Title: Os01g0757500 (Calcyclin-binding protein) in Oryza sativa

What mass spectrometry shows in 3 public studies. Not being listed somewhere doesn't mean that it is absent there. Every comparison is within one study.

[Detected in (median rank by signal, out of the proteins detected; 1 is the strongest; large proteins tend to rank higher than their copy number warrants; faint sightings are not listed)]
- seed [rank 2100 of 6000 (1 study)]
- cultured cells [rank 1400 of 1900 (1 study)]
- leaf [rank 4100 of 7700 (2 studies, 3500 to 4700)]

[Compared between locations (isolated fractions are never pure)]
- seed vs leaf, in Oryza sativa: 2-fold higher (n=3)